Plasmodium berghei PBANKA_1026200 – NADP-specific glutamate dehydrogenase, putative

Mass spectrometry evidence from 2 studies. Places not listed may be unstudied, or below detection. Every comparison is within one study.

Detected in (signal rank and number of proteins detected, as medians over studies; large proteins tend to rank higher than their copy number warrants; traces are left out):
- zygotes [rank 120 of 1200 (1 study)]
- salivary gland (Anopheles gambiae with Plasmodium berghei) [rank 1800 of 3000 (1 study)]

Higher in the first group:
- Plasmodium berghei infection vs uninfected [salivary glands of adult female Anopheles gambiae mosquitoes]: quantified only in P. berghei infected (n=3)